Putative aminopeptidase C (BT_1337) in Bacteroides thetaiotaomicron

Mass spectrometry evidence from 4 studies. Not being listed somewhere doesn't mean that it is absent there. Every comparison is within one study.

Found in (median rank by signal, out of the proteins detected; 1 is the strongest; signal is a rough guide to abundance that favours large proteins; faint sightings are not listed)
- cultured cells: no. 520 of 2000 (3 studies, 440 to 1300)

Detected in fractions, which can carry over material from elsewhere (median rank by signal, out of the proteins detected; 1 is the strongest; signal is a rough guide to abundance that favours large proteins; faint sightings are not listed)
- cultured cells, membranes: no. 130 of 3200 (1 study)

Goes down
- soy protein vs glucose as sole carbon source [Bacteroides thetaiotaomicron VPI-5482 cultures in minimal medium]: 1.6x (n=3)
- BT1221 (G6PDH) deletion vs wild type [whole cells of Bacteroides thetaiotaomicron VPI-5482]: 5.1x (n=6)